# Ig-like domain-containing protein (G3MXG6), Bos taurus

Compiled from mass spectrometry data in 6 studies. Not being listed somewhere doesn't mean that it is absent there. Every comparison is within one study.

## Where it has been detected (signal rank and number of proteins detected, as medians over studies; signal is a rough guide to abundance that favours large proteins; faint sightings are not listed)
cottage cheese (microbial community with Bos taurus)	rank 100 of 700 (1 study)
yogurt (microbial community with Bos taurus)	rank 98 of 580 (1 study)
sour cream (microbial community with Bos taurus)	rank 87 of 400 (1 study)
vitreous humor	rank 270 of 1200 (1 study)
milk	rank 100 of 160 (1 study)
testis	rank 2900 of 4400 (1 study)

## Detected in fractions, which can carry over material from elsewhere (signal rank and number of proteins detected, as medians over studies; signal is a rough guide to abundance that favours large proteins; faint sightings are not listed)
milk, extracellular vesicles	rank 37 of 490 (1 study)
uterine fluid, extracellular vesicles	rank 260 of 2100 (1 study)